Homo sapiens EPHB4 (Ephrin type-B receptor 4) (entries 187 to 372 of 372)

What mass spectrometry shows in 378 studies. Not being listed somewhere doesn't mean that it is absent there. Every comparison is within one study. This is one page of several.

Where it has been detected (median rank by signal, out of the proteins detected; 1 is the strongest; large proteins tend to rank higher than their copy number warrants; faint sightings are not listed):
* MD55A3 cells; rank 5200 of 7700 (1 study)
* kidney tubular epithelial cells; rank 5900 of 9200 (1 study)
* BT-20 cells; rank 5500 of 8100 (1 study)
* SEM cells; rank 5600 of 8100 (1 study)
* PSN1 cells; rank 5900 of 8900 (1 study)
* HEK293 Flp-In cells; rank 5800 of 8400 (1 study)
* ovarian tumor; rank 6100 of 8900 (1 study)

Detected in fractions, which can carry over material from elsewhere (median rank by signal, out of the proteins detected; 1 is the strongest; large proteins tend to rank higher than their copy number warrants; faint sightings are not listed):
* REH cells, cell surface; rank 63 of 2300 (1 study)
* TOM-1 cells, cell surface; rank 110 of 2300 (1 study)
* SUP-B15 cells, cell surface; rank 120 of 2300 (1 study)
* HFFF-TERT fibroblasts, cell surface; rank 110 of 1900 (2 studies, 110 to 120)
* MIA PaCa-2 cells, cell surface; rank 110 of 1300 (1 study)
* N/TERT keratinocytes, cell surface; rank 180 of 2800 (1 study)
* B-ALL cell lines, cell surface; rank 92 of 750 (1 study)
* HaCaT cells, cell surface; rank 120 of 1100 (1 study)
* RS4;11 cells, cell surface; rank 190 of 2600 (1 study)
* SH-SY5Y cells, cell surface; rank 180 of 2300 (1 study)
* colorectal cancer organoids, culture medium; rank 240 of 3700 (1 study)
* PANC-1 cells, cell surface; rank 170 of 1400 (1 study)
* pancreatic cancer cell lines, cell surface; rank 280 of 3600 (1 study)
* PC-3 cells, extracellular vesicles; rank 150 of 1000 (1 study)
* HEK293T cells, extracellular vesicles; rank 290 of 3400 (2 studies, 170 to 410)
* pancreatic stellate cells, cell surface; rank 250 of 1800 (1 study)
* T128 cells, cell surface; rank 380 of 2800 (1 study)
* OVCAR-8 cells, cell surface; rank 290 of 1300 (1 study)
* HEK293T cells, lysosomes; rank 460 of 2600 (1 study)
* A549 cells, early endosomes (Homo sapiens with Influenza A virus); rank 780 of 7400 (1 study)
* MIA PaCa-2 cells, culture medium; rank 300 of 1100 (1 study)
* urine, extracellular vesicles; rank 490 of 2800 (2 studies, 210 to 770)
* BV-173 cells, cell surface; rank 480 of 2500 (1 study)
* PANC-1 cells, culture medium; rank 370 of 1400 (2 studies, 360 to 390)
* MDA-MB-468 cells, culture medium; rank 510 of 2400 (1 study)
* JEG-3 cells, extracellular vesicles; rank 440 of 1600 (1 study)
* SEM cells, cell surface; rank 570 of 2400 (1 study)
* PANC-1 cells, extracellular vesicles; rank 600 of 2500 (1 study)
* RKO cells, culture medium; rank 560 of 2200 (1 study)
* Huh7 cells, cytoplasm; rank 940 of 5700 (1 study)
* pancreatic cancer cell lines, culture medium; rank 520 of 1800 (1 study)
* A549 cells, late endosomes (Homo sapiens with Influenza A virus); rank 1100 of 7200 (1 study)
* iPSC-derived astrocytes, extracellular vesicles; rank 670 of 2700 (1 study)
* metastatic melanoma tissue, extracellular vesicles; rank 1100 of 6000 (1 study)
* blood plasma, depleted of abundant proteins; rank 720 of 2600 (2 studies, 660 to 790)
* NLF cells, plasma membrane; rank 990 of 4300 (1 study)
* SH-SY5Y cells, plasma membrane; rank 1100 of 4600 (1 study)
* LS1034 cells, culture medium; rank 1400 of 5700 (1 study)
* HBEC34-KT cells, culture medium; rank 1400 of 5000 (1 study)
* glioblastoma cells, mitochondria-associated membranes; rank 1900 of 7500 (1 study)

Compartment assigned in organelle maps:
* plasma membrane; Flp-In 293 cells, fibroblasts, U2OS cells, HCC827 cells, U251 cells, HEK293 cells, CFBE41o- cells, A549 cells

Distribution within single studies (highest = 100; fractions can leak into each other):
* bone cancer cell lines 100, soft tissue cancer cell lines 76, biliary tract cancer cell lines 72, stomach cancer cell lines 67, down to autonomic ganglia cancer cell lines 15
* HBMEC/ciB cells plasma membrane 100, HBMEC/ciB cells crude membranes 62, hCMEC/D3 cells plasma membrane 34, hCMEC/D3 cells crude membranes 24
* HCC1187 cells 100, SK-BR-3 cells 81, HCC1569 cells 76, HCC1954 cells 71, down to HCC1937 cells 44
* SUM185PE cells 100, HCC2157 cells 75, BT-549 cells 68, HCC1599 cells 66, down to MDA-MB-231 cells 48
* liver sinusoidal endothelial cells 100, hepatic stellate cells 10, hepatocytes 5
* induced pluripotent stem cells 100, embryoid bodies 48, foreskin fibroblasts 46
* HT-29 cells 100, induced pluripotent stem cells 64, RKO cells 49
* REH cells cell surface 100, TOM-1 cells cell surface 60, SUP-B15 cells cell surface 29, RS4;11 cells cell surface 15, down to EBV B lymphoblastoid cells cell surface 1
* ALL-PO cells 100, SUP-B15 cells 87, Kasumi-2 cells 84, NALM-6 cells 80, down to HPB-ALL cells 13
* COR-L24 cells 100, SU.86.86 cells 65, KYSE-270 cells 20, TT cells 16
* fractions of trophectoderm stem cells: extracellular vesicles 100
* PANC-1 cells 100, HPAC cells 44, MIA PaCa-2 cells 17, Panc 10.05 cells 17, down to SW1990 cells 4
* NCI-H1975 cells culture medium 100, NCI-H1437 cells culture medium 75, NCI-H23 cells culture medium 22
* GIN31 cells 100, GIN28 cells 7
* GIN31 cells membranes 100, GIN8 cells membranes 41, GIN28 cells membranes 40, astrocytes membranes 17
* fractions of neural stem cells: nucleus 100, whole 68, cytosol 48
* fractions of DiFi cells: extracellular vesicles 100, heavy extracellular vesicles 7
* MOLM-16 cells 100, K562 cells 62, NOMO-1 cells 35

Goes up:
* human acute myeloid leukaemia cells; TGS1 knockdown vs control shRNA: 1.7x (n=3)
* human ASC/TERT1 adipose-derived mesenchymal stem cells carrying an empty vector; osteogenic induction for 14 days vs growth medium (day 0), mock control cells: 1.5x (n=3)
* newly synthesized secreted proteins in culture medium of patient-derived colon organoids; microsatellite stable colorectal cancer vs healthy colon: 5.8x (n=3)
* primary human coronary artery endothelial cells cultured for 7 days; 1% O2 vs 20% O2 for 7 days: 1.8x (n=5)
* FACS-sorted erythroid cells from in vitro differentiation of human CD34+ hematopoietic stem and progenitor cells; orthochromatic stage vs polychromatophilic stage: 2.6x (n=4)
* microdissected parenchymal regions of pancreas from pancreatic ductal adenocarcinoma patients; neoplastic parenchyma vs histologically healthy acinar parenchyma: 2.6x (n=9)
* laser-microdissected epithelial cells from human fallopian tube lesions and high-grade serous carcinoma; p53 signature vs FOXJ1-negative epithelium: 1.7x (n=5)
* human HCC827 lung adenocarcinoma cells; gefitinib-resistant HCC827/GR vs parental HCC827: 2.3x (n=3)
* human Flp-In T-REx HEK293 cells inducibly expressing V5-FLAG-tagged GCase or empty vector; E326K GCase overexpression vs empty vector: 1.3x (n=2)
* human HEK293T cells; chronic heat stress 39 °C for 4 days vs 37 °C, wild type: 1.8x (n=3)
* human HFFF-TERT fibroblasts; MG132 (from 2 h after infection) vs no MG132, in vaccinia virus infection at 12 h: 2.6x (n=3)
* human HT-29 colorectal adenocarcinoma cells; 50 µM mitragynine (24 h) vs DMSO vehicle: 1.6x (n=5)
* human Ff-I01 iPSCs differentiated into hepatocyte-like cells in 2D culture; day 4 of differentiation vs day 0 iPSCs: 1.5x (n=2)
* human Ff-I01 iPSCs differentiated into hepatocyte-like cells in 2D culture; day 7 of differentiation vs day 0 iPSCs: 2x (n=3)
* human Ff-I01 iPSCs differentiated into hepatocyte-like cells in 2D culture; day 9 of differentiation vs day 0 iPSCs: 2.3x (n=3)
* human Ff-I01 iPSCs differentiated into hepatocyte-like cells in 2D culture; day 11 of differentiation vs day 0 iPSCs: 2.1x (n=3); this study has 2 more such comparisons
* human K029A melanoma cells; pitavastatin (24 h) vs DMSO, in BRAF-inhibitor resistant cells: 1.7x (n=3)
* human K029A melanoma cells; chronic BRAF-inhibitor resistant vs parental, both DMSO-treated: 1.6x (n=3)
* chronically BRAF-inhibitor adapted human K029A melanoma cells; pitavastatin (24 h) vs DMSO, in LacZ-expressing cells: 1.4x (n=3)
* lysosomes isolated by Lyso-IP from human K562 CRISPRi cells (total lysosomal extract); MYLIP knockdown vs non-targeting control: 1.5x (n=3)
* lysosomes isolated by Lyso-IP from human K562 CRISPRi cells (total lysosomal extract); ATP6V1E1 knockdown vs non-targeting control: 1.5x (n=3)
* human K562 cells stably transduced with a lentiviral vector; LIN28A overexpression vs empty vector: 1.4x (n=3)
* culture medium of human kidney PDGFRβ+ mesenchymal cells; TGF-β1 (48 h) vs untreated: 1.4x (n=3)
* culture medium of human kidney PDGFRβ+ mesenchymal cells; TGF-β1 (72 h) vs untreated: 1.4x (n=3)
* culture medium of human kidney PDGFRβ+ mesenchymal cells; TGF-β1 (96 h) vs untreated: 1.5x (n=3)
* human MDA-MB-231 breast cancer cells; PLXNB2 siRNA knockdown vs control siRNA, both as clusters: 1.7x (n=3)
* human PC3 prostate cancer cells vs human RWPE-1 benign prostate epithelial cells; PC3 prostate cancer cells vs benign RWPE-1 cells, both in MEM: 2.1x (n=3)
* human SH-SY5Y neuroblastoma cells; retinoic acid in 10% FBS for 6 days vs undifferentiated: 2.5x (n=3)
* human umbilical vein endothelial cells (HUVEC) cultured under flow or static conditions; laminar shear stress vs static: 2.1x (n=4)
* urine of people in living kidney transplantation; recipients 1 year after transplantation vs donors before transplantation: 2.2x (n=4)

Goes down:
* human 22Rv1 prostate cancer cells; PeS-9 (4 µM, 48 h) vs DMSO vehicle: 2.1x (n=3)
* extracellular vesicles isolated from human amniotic fluid; term vs second trimester gestation: 1.7x (n=6)
* 10-week cortical organoids differentiated from human induced pluripotent stem cells vs human induced pluripotent stem cells (UCLiOO017-A-1 line); cortical organoids (IDMA medium) vs undifferentiated iPSCs: 2x (n=3)
* embryoid bodies differentiated from human hi12 iPSCs vs human hi12 induced pluripotent stem cells; embryoid bodies vs iPSCs: 2x (n=3)
* embryoid bodies differentiated from human HS980 embryonic stem cells vs human HS980 embryonic stem cells; embryoid body differentiation vs undifferentiated stem cells: 1.5x (n=3)
* patient-derived GNS166 glioma stem cells cultured as adherent neural stem cell cultures; 5 µM FRB56 vs untreated: 1.5x (n=4)
* human HEK293 cells; ATP5F1B knockout vs wild type: 1.7x (n=3)
* human HEK293 wild-type cells; hypoxia (1% O2, 1 week) vs normoxia (21% O2): 2x (n=3)
* human HEK cells with inducible His-tagged SPG7; doxycycline-induced SPG7 E409Q vs uninduced (DMSO): 1.9x (n=5)
* human HEK293T cells; NDUFS2 knockout vs wild type: 1.6x (n=3)
* human HFF-1 foreskin fibroblasts; HCMV infection (72 h) vs mock, in wild-type cells: 2.7x (n=4)
* human HFFF-TERT fibroblasts; vaccinia virus 4 h vs 18 h mock: 1.3x (n=3)
* human HFFF-TERT fibroblasts; vaccinia virus 6 h vs 18 h mock: 1.5x (n=3)
* human HFFF-TERT fibroblasts; vaccinia virus 8 h vs 18 h mock: 1.8x (n=3)
* human HFFF-TERT fibroblasts; vaccinia virus 12 h vs 18 h mock: 1.9x (n=3); this study has 2 more such comparisons
* human HFFF-TERT fibroblasts, cell-surface glycoprotein enrichment; vaccinia virus infection (18 h) vs mock: 3.8x (n=2)
* human Huh7 hepatoma cells; MERS-CoV infection (24 h) vs mock: 1.3x (n=3)
* proliferative early-passage human IMR90 lung fibroblasts; Inflachromene (5 days) vs untreated: 1.8x (n=3)
* proliferative early-passage human IMR90 lung fibroblasts; hydrogen peroxide (2 h, lysed 24 h later) vs untreated: 1.7x (n=3)
* induced hepatocytes differentiated from human iPSCs in culture vs human induced pluripotent stem cells; induced hepatocytes vs iPSCs, both control: 1.8x (n=5)
* human hiPSC-derived Ngn2-induced neurons vs human hiPSCs; Ngn2-induced neurons (18 days) vs hiPSCs: 7.2x (n=2)
* H9 human embryonic stem cells differentiating into induced neurons by NGN2 induction; day 1 vs day 0 of neuronal differentiation: 1.5x (n=2)
* H9 human embryonic stem cells differentiating into induced neurons by NGN2 induction; day 2 vs day 0 of neuronal differentiation: 1.7x (n=2)
* H9 human embryonic stem cells differentiating into induced neurons by NGN2 induction; day 4 vs day 0 of neuronal differentiation: 2x (n=2)
* H9 human embryonic stem cells differentiating into induced neurons by NGN2 induction; day 6 vs day 0 of neuronal differentiation: 2.2x (n=2); this study has 3 more such comparisons
* human iPSC-derived cells carrying doxycycline-inducible NGN2, cultured feeder-free; day 7 of neuronal induction vs undifferentiated iPSCs: quantified only in iPSC (n=3)
* human iPSC-derived cells carrying doxycycline-inducible NGN2, cultured feeder-free; day 14 of neuronal induction vs undifferentiated iPSCs: quantified only in iPSC (n=3)
* human KOLF2.1J iPSCs differentiated into neurons in culture; day 3 of neuronal differentiation vs undifferentiated iPSCs: 2.6x (n=5)
* human KOLF2.1J iPSCs differentiated into neurons in culture; day 7 of neuronal differentiation vs undifferentiated iPSCs: 22x (n=5)
* human KOLF2.1J iPSCs differentiated into neurons in culture; day 10 of neuronal differentiation vs undifferentiated iPSCs: 2.9x (n=5)
* human K029A melanoma cells; pitavastatin plus GGPP vs pitavastatin alone, in BRAF-inhibitor resistant cells: 1.5x (n=3)
* human LNCaP cells grown in charcoal-stripped serum medium; 10 nM R1881 vs ethanol vehicle: 2.3x (n=3)
* human LNCaP cells; compound T (48 h) vs DMSO: 2x (n=3)
* membrane proteins from human lung adenocarcinoma cell lines; CL1-5 cell line vs CL1-0 cell line: 3.8x (n=3)
* early-stage non-small cell lung cancer tumours; large cell neuroendocrine carcinoma vs adenocarcinoma: 1.5x (n=10)
* human LX-2 hepatic stellate cell line lysates; TGF-β1 vs untreated: 1.7x (n=6)
* human MCF7 breast cancer cells; tamoxifen-resistant (TAMR) vs parental, both serum-starved and unstimulated: 2.2x (n=3)
* human OMM2.5 uveal melanoma cells expressing Cas9 with a doxycycline-inducible CDS2 sgRNA; doxycycline-induced CDS2 knockout vs DMSO vehicle: 1.3x (n=3)
* human pancreatic ductal adenocarcinoma cells; JWJ-01-306 (5 days) vs DMSO: 1.5x (n=3)
* pancreatic cells differentiated in vitro from human embryonic stem cell line HUES8; day 59 duct-like organoids vs day 13 pancreatic progenitors: 1.7x (n=3)
* human PC3 cells; compound T (48 h) vs DMSO: 1.7x (n=3)
* human ReNcell neural stem cells differentiated into neurons; day 3 vs day 0 of neuronal induction, 2D culture: 1.4x (n=2)
* human ReNcell neural stem cells differentiated into neurons; day 8 vs day 0 of neuronal induction, 2D culture: 2x (n=2)
* human ReNcell neural stem cells differentiated into neurons; day 18 vs day 0 of neuronal induction, 2D culture: 1.8x (n=2)
* human induced pluripotent stem cell-derived retinal pigment epithelium monolayers; 12 h after enzymatic dissociation vs undissociated monolayer: 1.6x (n=3)
* human induced pluripotent stem cell-derived retinal pigment epithelium monolayers; 48 h after enzymatic dissociation vs undissociated monolayer: 1.6x (n=3)
* human SW620 colorectal adenocarcinoma cells vs human SW480 colorectal adenocarcinoma cells; SW620 vs SW480 cells: 1.7x (n=3)
* human naive pluripotent stem cells differentiated in 2D culture toward trophectoderm; 2% DMSO vs N2B27 medium without DMSO: 1.6x
* human U251 glioblastoma cells under continuous temozolomide treatment; temozolomide for 6 days vs untreated: 1.6x (n=5)
* urine of adult people; CKD stage 5 vs healthy controls: 9.7x (n=6)
* urine of adult people; CKD stage 5 vs CKD stage 1: 5.4x (n=9)
* human VL-17A cells (HepG2 derivative overexpressing alcohol dehydrogenase and CYP2E1); 100 mM ethanol for 48 h vs untreated: 1.5x (n=5)

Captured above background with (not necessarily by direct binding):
* PhastID proximity-labeling streptavidin pull-downs from human A549 cells; wild-type KRAS PhastID pull-down vs no-bait control: quantified only in KRAS WT bait (n=3)
* PhastID proximity-labeling streptavidin pull-downs from human A549 cells; KRAS G12C PhastID pull-down vs no-bait control: quantified only in KRAS G12C bait (n=3)
* streptavidin pull-downs of biotinylated proteins from CD9-knockout human A549 lung epithelial cells; CD9-TurboID vs cytosolic TurboID, 30 min biotin: quantified only in CD9 uninfected 30 min (n=3)
* streptavidin pull-downs of biotinylated proteins from CD9-knockout human A549 lung epithelial cells; CD9-TurboID vs cytosolic TurboID, 60 min biotin: quantified only in CD9 uninfected 60 min (n=3)
* streptavidin pull-downs of biotinylated proteins from CD9-knockout human A549 lung epithelial cells; CD9-TurboID vs cytosolic TurboID, 240 min biotin: quantified only in CD9 uninfected 240 min (n=3)
* streptavidin pull-downs of surface proximity-biotinylated proteins from human BLM melanoma cells; anti-PD-L1 proximity biotinylation pull-down vs IgG1 isotype control: 3.7x (n=3)
* streptavidin pull-downs from human cells expressing MyrPalm-BirA* vs streptavidin pull-downs from human cells expressing BirA*; MyrPalm-BirA* with biotin vs non-targeted BirA*: quantified only in MyrPalm plus biotin (n=3)
* streptavidin pull-downs from sucrose-gradient fractions of human cells expressing MyrPalm-BirA*; biotin vs no biotin in MyrPalm-BirA* cells: quantified only in MyrPalm plus biotin (n=3)
* streptavidin pull-downs from sucrose-gradient fractions of human cells expressing MyrPalm-BirA* vs streptavidin pull-downs from sucrose-gradient fractions of human cells expressing BirA*; MyrPalm-BirA* with biotin vs non-targeted BirA*: quantified only in MyrPalm plus biotin (n=2)
* BirA*-FLAG bait BioID streptavidin pull-downs from human Flp-In T-REx 293 cells; Kir2.1 wild-type BioID vs transmembrane control BioID: quantified only in Kir2.1 WT (n=3)
* BirA*-FLAG bait BioID streptavidin pull-downs from human Flp-In T-REx 293 cells; Kir2.1 Δ314-315 mutant BioID vs transmembrane control BioID: quantified only in Kir2.1 mutant (n=3)
* cell surface of human 293T cells; biotinylated glycoproteins vs non-biotinylated background, parental cells: 180x (n=4)
* cell surface of human 293T cells; biotinylated glycoproteins vs non-biotinylated background, TECPR2 mutant cells: 210x (n=4)
* anti-GFP pull-downs from human MCF-7 cells overexpressing GFP-tagged proteins vs anti-GFP pull-downs from human MCF-7 cells overexpressing GFP; GFP-TSPN6 pull-down vs GFP alone: quantified only in GFP-TSPN6 (n=4)
* streptavidin pull-downs of newly synthesized extracellular matrix proteins from human NCI-H358 lung carcinoma cells grown in decellularized rat lung scaffolds; Ac4GalNAz-labelled pull-down vs vehicle (DMSO) pull-down: quantified only in scaffold Ac4GalNAz (n=3)
* streptavidin pull-downs of newly synthesized extracellular matrix proteins from human NCI-H358 lung carcinoma cell tumoroids; Ac4GalNAz-labelled pull-down vs vehicle (DMSO) pull-down: quantified only in tumoroid Ac4GalNAz (n=4)
* NeutrAvidin pull-downs from polarized human T84 cell monolayers on transwell inserts; basolateral biotinylated pull-down vs non-biotinylated background: 5.4x (n=4)

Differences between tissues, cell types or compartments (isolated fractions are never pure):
* Homo sapiens cardiac progenitor cells extracellular vesicles; P1 subpopulation vs unfractionated bulk sEVs: 2x higher (n=4)
* Homo sapiens cardiac progenitor cells extracellular vesicles; P2 subpopulation vs unfractionated bulk sEVs: 1.9x higher (n=4)
* conditioned medium of human DiFi colorectal cancer cells; exomeres vs extracellular vesicle pellet, 2D culture: quantified only in EV pellet 2D (n=3)
* conditioned medium of human DiFi colorectal cancer cells grown in a 3D hollow-fiber bioreactor; heavy EVs vs small EVs: 6.6x lower (n=4)
* conditioned medium of human DiFi colorectal cancer cells grown in a 3D hollow-fiber bioreactor; non-vesicular fraction vs small EVs: quantified only in Small EVs (n=4)
* Homo sapiens; fibroblasts vs iPSCs: 1.9x lower (n=3)
* Homo sapiens; foreskin fibroblasts vs H9 embryonic stem cells: 1.7x lower (n=3)
* Homo sapiens; foreskin fibroblasts vs HS980 embryonic stem cells: 1.7x lower (n=3)
* Homo sapiens HBMEC/ciB cells; plasma membrane vs crude membrane in HBMEC/ciB cells: 1.6x higher (n=3)
* Homo sapiens plasma membrane; HBMEC/ciB vs hCMEC/D3 plasma membrane: 2.9x higher (n=3)
* Homo sapiens; immortalized HCMEC/D3 cells vs primary HBMVEC: 3.6x lower (n=3)
* Homo sapiens; HT-29 cells vs iPSCs: 1.5x higher (n=3)
* Homo sapiens; liver sinusoidal endothelial cells vs hepatocytes: 16x higher (n=3)
* human neural stem cells; nucleus vs cytosol: 1.8x higher (n=4)
* Homo sapiens cell surface; RS4;11 B-ALL cells vs EBV B lymphoblastoid cells: 70x higher (n=3)
* Homo sapiens trophectoderm stem cells; extracellular vesicles vs whole cell lysate: quantified only in EVs (n=6)

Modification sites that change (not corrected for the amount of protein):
* S777 phosphorylation (P54760): human BT-474 cells; 10% serum (10 min) vs untreated: 12x higher (n=4)
* T976 phosphorylation (P54760): human pluripotent stem cells differentiating into cerebral organoids; 8 days vs 0 min of differentiation: 1.4x lower (n=4)
* Y581 phosphorylation (P54760): human pancreatic ductal adenocarcinoma cells; copanlisib plus subasumstat (24 h) vs vehicle control (24 h): 1.8x lower (n=3)
* Y614 phosphotyrosine (P54760): orthotopic xenograft tumours of human HPAF-II pancreatic cancer cells in NSG mice; ETC-159 (56 h) vs vehicle: 1.5x higher (n=5)
* Y906 phosphotyrosine (P54760): orthotopic xenograft tumours of human HPAF-II pancreatic cancer cells in NSG mice; ETC-159 (56 h) vs vehicle: 1.6x higher (n=5)